## LOC107049501 (15 kDa phosphoprotein enriched in astrocytes) in Gallus gallus [A0A3Q2UPE8]

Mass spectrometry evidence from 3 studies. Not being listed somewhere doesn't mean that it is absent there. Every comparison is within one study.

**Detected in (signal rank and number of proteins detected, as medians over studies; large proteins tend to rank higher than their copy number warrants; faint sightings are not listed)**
- DT40 cells  #2100 of 4100 (1 study)
- midbrain  #3800 of 5800 (1 study)

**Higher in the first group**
- day 15 vs day 1 of chondrogenic culture — chondrogenic micromass cultures from chicken embryonic limb bud chondroprogenitor cells — 5.1× (n=3)